Title: STR15, Rhodanese-like domain-containing protein 15, chloroplastic in Arabidopsis thaliana

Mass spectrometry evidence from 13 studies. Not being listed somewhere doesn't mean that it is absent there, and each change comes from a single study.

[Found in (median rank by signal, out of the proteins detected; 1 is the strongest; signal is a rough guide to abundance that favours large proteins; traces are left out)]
• shoot | rank 2100 of 6000 (3 studies, 1200 to 3400)
• seed | rank 2400 of 7800 (1 study)
• seedling | rank 2400 of 5800 (4 studies, 2200 to 3700)

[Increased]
• leaves of hydroponically grown Arabidopsis thaliana plants carrying dexamethasone-inducible HvCKX2 (DEX:CKX); cold (5 °C, 7 days) in the dark vs 20 °C at standard light, both with dexamethasone: 2x
• seedlings of Arabidopsis thaliana Col-0; clpc1 mutant vs wild type: 3.6x (n=3)
• whole Arabidopsis thaliana plants; var1-1 mutant vs wild type, under cold stress at 12 °C: quantified only in var1 cold (n=3)
• Arabidopsis thaliana Col-0 plants; carbon starvation vs control with carbon: 12x (n=4)
• Arabidopsis thaliana plants; carbon starvation vs control with carbon, in atg5 knockout: 18x (n=4)
• Arabidopsis thaliana plants; carbon starvation vs control with carbon, in atg7 knockout: 17x (n=4)
• Arabidopsis thaliana plants; carbon starvation vs control with carbon, in atg8 nine-gene mutant: 21x (n=4)

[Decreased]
• Arabidopsis thaliana plants; nitrogen starvation vs control with nitrogen, in atg5 knockout: quantified only in atg5 control (n=4)
• Arabidopsis thaliana plants; nitrogen starvation vs control with nitrogen, in atg8 nine-gene mutant: quantified only in atg8 control (n=4)

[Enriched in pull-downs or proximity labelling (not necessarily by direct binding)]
• click-enriched newly synthesized proteins from Arabidopsis thaliana seedlings; AHA-labelled click enrichment vs no-AHA control: 3.3x (n=4)
• streptavidin pull-downs from 7-day-old Arabidopsis thaliana seedlings expressing TurboID-Venus-ROP6 vs streptavidin pull-downs from 7-day-old Arabidopsis thaliana seedlings expressing TurboID-YFP; TurboID-ROP6 pull-down vs TurboID-YFP alone, both mock-treated: quantified only in ROP6 mock (n=3)